THUMP domain containing 3 (THUMPD3) in Gallus gallus [A0A1L1RRY6]

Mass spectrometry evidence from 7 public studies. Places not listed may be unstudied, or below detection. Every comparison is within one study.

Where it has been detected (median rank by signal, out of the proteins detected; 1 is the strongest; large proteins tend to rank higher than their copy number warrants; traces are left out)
• chondrogenic micromass culture; rank 1800 of 5900 (1 study)
• midbrain; rank 1800 of 5800 (1 study)
• brain; rank 2000 of 6300 (1 study)
• bursa of Fabricius (Gallus gallus with Reticuloendotheliosis virus); rank 2000 of 5600 (1 study)
• DT40 cells; rank 1900 of 4100 (1 study)
• liver; rank 2700 of 5300 (1 study)

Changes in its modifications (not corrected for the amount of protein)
• S206 phosphorylation (A0A1L1RRY6): chicken embryos (blastoderm) | cold storage at 16 °C for 1 day vs fresh | 1.4× higher (n=3)